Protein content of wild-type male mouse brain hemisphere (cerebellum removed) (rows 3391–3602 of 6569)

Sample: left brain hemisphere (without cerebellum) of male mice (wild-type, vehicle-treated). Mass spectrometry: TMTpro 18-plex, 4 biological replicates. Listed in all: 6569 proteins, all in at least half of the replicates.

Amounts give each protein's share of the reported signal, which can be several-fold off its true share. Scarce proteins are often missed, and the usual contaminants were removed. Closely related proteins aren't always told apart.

Symbol	Protein	Share (ppm)
Abhd4	(Lyso)-N-acylphosphatidylethanolamine lipase	54
S1pr1	Sphingosine 1-phosphate receptor 1	54
Psme2	Proteasome activator complex subunit 2	54
Slc4a3	Anion exchange protein 3	54
Slc6a7	Sodium-dependent proline transporter	54
Tmem126a	Transmembrane protein 126A	54
Grid2	Glutamate receptor ionotropic, delta-2	54
Dhdh	Trans-1,2-dihydrobenzene-1,2-diol dehydrogenase	54
Cnot2	CCR4-NOT transcription complex subunit 2	54
Gria4	Glutamate receptor	54
Tigar	Fructose-2,6-bisphosphatase TIGAR	54
Akap8l	A-kinase anchor protein 8-like	54
Stx4	Syntaxin-4	54
Mtpap	Poly(A) RNA polymerase, mitochondrial	54
Bag3	BAG family molecular chaperone regulator 3	53
Kctd4	BTB/POZ domain-containing protein KCTD4	53
Smyd5	Protein-lysine N-trimethyltransferase SMYD5	53
H2ac15	Histone H2A type 1-K	53
Aarsd1	Alanyl-tRNA editing protein Aarsd1	53
Myl6b	Myosin light chain 6B	53
Cst3	Cystatin-C	53
Sdf2	Stromal cell-derived factor 2	53
Kcnip2	A-type potassium channel modulatory protein KCNIP2	53
Lsm14a	Protein LSM14 homolog A	53
Rhot2	Mitochondrial Rho GTPase 2	53
Ociad2	OCIA domain-containing protein 2	53
Nucks1	Nuclear ubiquitous casein and cyclin-dependent kinase substrate 1	53
Map4k4	Mitogen-activated protein kinase kinase kinase kinase 4	53
Ehd2	EH domain-containing protein 2	53
Cryzl2	Quinone oxidoreductase-like protein 2	53
Pfkfb2	6-phosphofructo-2-kinase/fructose-2,6-bisphosphatase 2	53
Ctps2	CTP synthase 2	53
Mrpl38	Large ribosomal subunit protein mL38	53
Pacsin3	Protein kinase C and casein kinase II substrate protein 3	53
Endog	Endonuclease G, mitochondrial	53
H2ac21	Histone H2A type 2-B	53
Vti1b	Vesicle transport through interaction with t-SNAREs homolog 1B	53
Ubtd2	Ubiquitin domain-containing protein 2	53
Scaper	S phase cyclin A-associated protein in the ER	53
Praf2	PRA1 family protein 2	53
Cnot3	CCR4-NOT transcription complex subunit 3	53
Nudt3	Diphosphoinositol polyphosphate phosphohydrolase 1	53
Sorcs3	VPS10 domain-containing receptor SorCS3	53
Mrrf	Ribosome-recycling factor, mitochondrial	53
Mlycd	Malonyl-CoA decarboxylase, mitochondrial	53
Dpm1	Dolichol-phosphate mannosyltransferase subunit 1	53
Ica1	Islet cell autoantigen 1	53
Srsf10	Serine/arginine-rich splicing factor 10	53
Nol3	Nucleolar protein 3	53
Psme3ip1	PSME3-interacting protein	52
Dhrs7	Dehydrogenase/reductase SDR family member 7	52
Dazap1	DAZ-associated protein 1	52
Stambp	STAM-binding protein	52
Abcg2	Broad substrate specificity ATP-binding cassette transporter ABCG2	52
Bod1l	Biorientation of chromosomes in cell division protein 1-like 1	52
Susd2	Sushi domain-containing protein 2	52
Csad	Cysteine sulfinic acid decarboxylase	52
Zfr2	Zinc finger RNA binding protein 2	52
Macrod1	ADP-ribose glycohydrolase MACROD1	52
Arf5	ADP-ribosylation factor 5	52
Cisd3	CDGSH iron-sulfur domain-containing protein 3, mitochondrial	52
Wasf2	Actin-binding protein WASF2	52
Wdr81	WD repeat-containing protein 81	52
Kcnn2/Kcnn3	Small conductance calcium-activated potassium channel protein 2	52
Dgkd	Diacylglycerol kinase delta	52
Trappc1	Trafficking protein particle complex subunit 1	52
Gab1	GRB2-associated-binding protein 1	52
Stk25	Serine/threonine-protein kinase 25	52
Uqcc3	Ubiquinol-cytochrome-c reductase complex assembly factor 3	52
Mindy2	Ubiquitin carboxyl-terminal hydrolase MINDY-2	52
Lrrtm4	Leucine-rich repeat transmembrane neuronal protein 4	52
Tbcel	Tubulin-specific chaperone cofactor E-like protein	52
Ubr3	E3 ubiquitin-protein ligase UBR3	52
Hspbp1	Hsp70-binding protein 1	52
Purg	Purine-rich element-binding protein gamma	51
Mavs	Mitochondrial antiviral-signaling protein	51
Prpf31	U4/U6 small nuclear ribonucleoprotein Prp31	51
Stat3	Signal transducer and activator of transcription 3	51
Vars2	Valine--tRNA ligase, mitochondrial	51
Banf1	Barrier-to-autointegration factor	51
Mios	GATOR2 complex protein MIOS	51
Prpf3	U4/U6 small nuclear ribonucleoprotein Prp3	51
Umps	Uridine 5'-monophosphate synthase	51
Jakmip3	Janus kinase and microtubule-interacting protein 3	51
Fhip1b	FHF complex subunit HOOK-interacting protein 1B	51
Ccdc127	Coiled-coil domain-containing protein 127	51
Eif3k	Eukaryotic translation initiation factor 3 subunit K	51
Tmem87a	Transmembrane protein 87A	51
Prr36	Proline rich 36	51
Sema4b	Semaphorin-4B	51
Frrs1l	DOMON domain-containing protein FRRS1L	51
Tubb5	Tubulin beta-5 chain	51
Ubp1	Upstream-binding protein 1	51
Lactb2	Endoribonuclease LACTB2	51
Mboat2	Membrane-bound glycerophospholipid O-acyltransferase 2	51
Rab3b	Ras-related protein Rab-3B	51
Erlec1	Endoplasmic reticulum lectin 1	51
Smndc1	Survival of motor neuron-related-splicing factor 30	51
Usp19	Ubiquitin carboxyl-terminal hydrolase 19	51
Cpped1	Serine/threonine-protein phosphatase CPPED1	51
Polr2b	DNA-directed RNA polymerase II subunit RPB2	51
Gng4	Guanine nucleotide-binding protein G(I)/G(S)/G(O) subunit gamma-4	51
Rmdn1	Regulator of microtubule dynamics protein 1	51
Ankrd28	Serine/threonine-protein phosphatase 6 regulatory ankyrin repeat subunit A	51
Hspa12b	Heat shock 70 kDa protein 12B	51
Vti1a	Vesicle transport through interaction with t-SNAREs homolog 1A	51
Spryd4	SPRY domain-containing protein 4	51
Gpt2	Alanine aminotransferase 2	51
Ppfia1	Ppfia1 protein	50
Trp53i11	Tumor protein p53-inducible protein 11	50
Gpr162	Probable G-protein coupled receptor 162	50
Megf9	Multiple epidermal growth factor-like domains protein 9	50
Gatd1	Glutamine amidotransferase-like class 1 domain-containing protein 1	50
Sdc3	Syndecan-3	50
Slc25a13	Electrogenic aspartate/glutamate antiporter SLC25A13, mitochondrial	50
Abhd14b	Putative protein-lysine deacylase ABHD14B	50
Get4	Golgi to ER traffic protein 4 homolog	50
H2-M10.1	Histocompatibility 2, M region locus 10.1	50
Etnppl	Ethanolamine-phosphate phospho-lyase	50
Itga1	Integrin alpha-1	50
Cbr4	3-oxoacyl-[acyl-carrier-protein] reductase	50
Hsd17b8	(3R)-3-hydroxyacyl-CoA dehydrogenase	50
Ttc9	Tetratricopeptide repeat protein 9A	50
Gprc5b	G-protein coupled receptor family C group 5 member B	50
Slc22a23	Solute carrier family 22 member 23	50
Golm2	Protein GOLM2	50
Slc24a4	Sodium/potassium/calcium exchanger 4	50
Cnnm1	Metal transporter CNNM1	50
Suox	Sulfite oxidase, mitochondrial	50
Ttyh3	Protein tweety homolog 3	50
Ccdc92	Coiled-coil domain-containing protein 92	50
Ergic3	Endoplasmic reticulum-Golgi intermediate compartment protein 3	50
Nudt16	U8 snoRNA-decapping enzyme	50
Pcdhgc5	Protocadherin gamma-C5	50
Magi3	Membrane-associated guanylate kinase, WW and PDZ domain-containing protein 3	50
Rps15	Small ribosomal subunit protein uS19	50
Cbln1	Cerebellin-1	50
Lamb1	Laminin subunit beta-1	49
Tapt1	Transmembrane anterior posterior transformation protein 1	49
Npepl1	Probable aminopeptidase NPEPL1	49
Cyp2j9	unspecific monooxygenase	49
Urod	Uroporphyrinogen decarboxylase	49
Apoa1	Apolipoprotein A-I	49
Rps27l	Small ribosomal subunit protein eS27-like	49
Cpsf3	Cleavage and polyadenylation specificity factor subunit 3	49
Clic1	Chloride intracellular channel protein 1	49
Paox	Peroxisomal N(1)-acetyl-spermine/spermidine oxidase	49
Prkcz	Protein kinase C zeta type	49
Mlst8	Target of rapamycin complex subunit LST8	49
Apip	Methylthioribulose-1-phosphate dehydratase	49
Sumo2	Small ubiquitin-related modifier 2	49
Ephb2	Ephrin type-B receptor 2	49
Nup54	Nuclear pore complex protein Nup54	49
Map3k5	Mitogen-activated protein kinase kinase kinase 5	49
Penk	Proenkephalin-A	49
Pacs2	Phosphofurin acidic cluster sorting protein 2	49
Rundc3b	RUN domain-containing protein 3B	49
Mcam	Cell surface glycoprotein MUC18	49
Srsf11	Serine and arginine-rich splicing factor 11	49
Isca2	Iron-sulfur cluster assembly 2 homolog, mitochondrial	49
Spata2l	Spermatogenesis-associated protein 2-like protein	49
Cnpy2	Protein canopy homolog 2	49
Sdhaf2	Succinate dehydrogenase assembly factor 2, mitochondrial	49
Pygl	Glycogen phosphorylase, liver form	49
Lysmd1	LysM and putative peptidoglycan-binding domain-containing protein 1	49
Ddrgk1	DDRGK domain-containing protein 1	49
Snrpg	Small nuclear ribonucleoprotein G	48
Itgb2	Integrin beta-2	48
Nrip2	Nuclear receptor-interacting protein 2	48
Oxsm	3-oxoacyl-[acyl-carrier-protein] synthase, mitochondrial	48
Rtn4rl2	Reticulon-4 receptor-like 2	48
Wdr75	WD repeat-containing protein 75	48
Tmt1a	Methyltransferase like 7A1	48
Ddx3x/D1Pas1	ATP-dependent RNA helicase DDX3X	48
Ccdc25	Coiled-coil domain-containing protein 25	48
Camk1	Calcium/calmodulin-dependent protein kinase type 1	48
Tanc1	Protein TANC1	48
Fhit	Bis(5'-adenosyl)-triphosphatase	48
Gpc5	Glypican-5	48
Tmsb4x	Thymosin beta-4	48
Atp6v0c	V-type proton ATPase 16 kDa proteolipid subunit c	48
Cab39l	Calcium-binding protein 39-like	48
Syt5	Synaptotagmin-5	48
Ephb3	Ephrin type-B receptor 3	48
Hcn4	Potassium/sodium hyperpolarization-activated cyclic nucleotide-gated channel 4	48
Tor1aip1	Torsin-1A-interacting protein 1	48
Zmat2	Zinc finger matrin-type protein 2	48
Cbs	Cystathionine beta-synthase	48
Tbc1d22a	TBC1 domain family member 22A	48
Elp2	Elongator complex protein 2	48
Pcyox1l	Prenylcysteine oxidase 1-like	48
Cacng8	Voltage-dependent calcium channel gamma-8 subunit	48
Prpsap1	Phosphoribosyl pyrophosphate synthase-associated protein 1	48
Snrpn/Snrpb	Small nuclear ribonucleoprotein-associated protein N	48
Jcad	Junctional cadherin 5-associated protein	48
Mtatp8	ATP synthase F(0) complex subunit 8	48
Kcnab3	Voltage-gated potassium channel subunit beta-3	48
Bcl2l1	Bcl-2-like protein 1	48
Pwp1	Periodic tryptophan protein 1 homolog	48
Mrpl21	Large ribosomal subunit protein bL21m	48
Aplp1	Amyloid beta precursor like protein 1	48
Slc23a2	Solute carrier family 23 member 2	47
Ubl3	Ubiquitin-like protein 3	47
Edil3	EGF-like repeat and discoidin I-like domain-containing protein 3	47
Tmx1	Thioredoxin-related transmembrane protein 1	47
Prune2	Protein prune homolog 2	47
Mbnl2	Muscleblind-like protein 2	47
Abcb10	ATP-binding cassette sub-family B member 10, mitochondrial	47
Ssr4	Translocon-associated protein subunit delta	47
Hspb1	Heat shock protein beta-1	47
Nanp	N-acylneuraminate-9-phosphatase	47
Ppp1r2	Protein phosphatase inhibitor 2	47